**Glutamine synthetase (GLUL), Macaca mulatta [F7CAM5]**

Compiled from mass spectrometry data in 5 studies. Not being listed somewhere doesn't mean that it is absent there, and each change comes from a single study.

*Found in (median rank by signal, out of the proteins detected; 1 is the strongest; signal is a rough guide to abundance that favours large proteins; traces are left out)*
supramarginal gyrus | rank 58 of 6200 (1 study)
superior temporal gyrus | rank 70 of 6000 (1 study)
frontal pole | rank 73 of 6000 (1 study)
hypothalamus | rank 120 of 6100 (1 study)
primary visual cortex | rank 66 of 1200 (1 study)
hippocampus | rank 160 of 5800 (1 study)
entorhinal cortex | rank 91 of 1300 (1 study)
dorsolateral prefrontal cortex | rank 88 of 1100 (1 study)
liver | rank 470 of 4900 (1 study)
seminal plasma | rank 350 of 1600 (1 study)
thymus | rank 1300 of 6800 (1 study)
stomach | rank 1500 of 6600 (1 study)
skin of back | rank 1500 of 5300 (1 study)
skeletal muscle | rank 920 of 2000 (1 study)
carotid artery | rank 1600 of 4500 (1 study)
thyroid gland | rank 1900 of 5000 (1 study)
spleen | rank 2600 of 6400 (1 study)
facial skin | rank 2000 of 3400 (1 study)
lung | rank 2700 of 6200 (1 study)
adrenal gland | rank 3200 of 7100 (1 study)
pituitary gland | rank 3200 of 7200 (1 study)
fallopian tube | rank 3300 of 6400 (1 study)
kidney | rank 3400 of 5900 (1 study)
duodenum | rank 3400 of 5900 (1 study)
cecum | rank 3600 of 6500 (1 study)
aortic arch | rank 3300 of 4800 (1 study)

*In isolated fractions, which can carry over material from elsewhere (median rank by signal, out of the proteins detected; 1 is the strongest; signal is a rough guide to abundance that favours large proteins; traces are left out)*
prefrontal cortex, heat-stable fraction | rank 340 of 1200 (1 study)

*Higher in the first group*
gestation day 110 vs day 85 [albumin-depleted amniotic fluid from pregnant rhesus macaques]: 1.5× (n=7)